# Gallus gallus Septin-2 (SEPT2) [E1C3D2]

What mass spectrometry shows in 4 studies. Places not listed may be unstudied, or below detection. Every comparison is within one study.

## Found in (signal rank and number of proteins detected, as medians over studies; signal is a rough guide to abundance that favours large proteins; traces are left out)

- DT40 cells [rank 1000 of 6100 (1 study)]
- skeletal muscle [rank 620 of 1000 (1 study)]
- bursa of Fabricius (Gallus gallus with Reticuloendotheliosis virus) [rank 1700 of 5600 (1 study)]

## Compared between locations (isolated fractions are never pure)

- migrasomes (collagen) vs cell body, in Gallus gallus embryo cells: 1.6x higher (n=3)